# tmem263, Transmembrane protein 263, Danio rerio

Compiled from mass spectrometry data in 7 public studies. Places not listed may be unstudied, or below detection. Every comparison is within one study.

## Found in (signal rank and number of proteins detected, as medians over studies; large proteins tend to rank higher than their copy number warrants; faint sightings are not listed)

- larval trunk  #970 of 5700 (1 study)
- embryo  #1800 of 5700 (2 studies, 1400 to 2100)
- ventricle  #3000 of 5000 (1 study)
- atrium  #3100 of 5300 (1 study)
- sperm  #3200 of 4700 (1 study)
- liver  #3600 of 5200 (1 study)
- PAC2 cells  #4300 of 6400 (1 study)

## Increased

- zebrafish PAC2 embryonic cell line cultured cells | day 14 (stationary phase) vs day 8 (exponential phase) | 1.6× (n=4)
- zebrafish PAC2 embryonic cell line cultured cells | day 28 (late stationary phase) vs day 4 (early exponential phase) | 2.1× (n=3)
- zebrafish PAC2 embryonic cell line cultured cells | day 18 (early stationary phase) vs day 7 (mid-exponential phase) | 1.7× (n=3)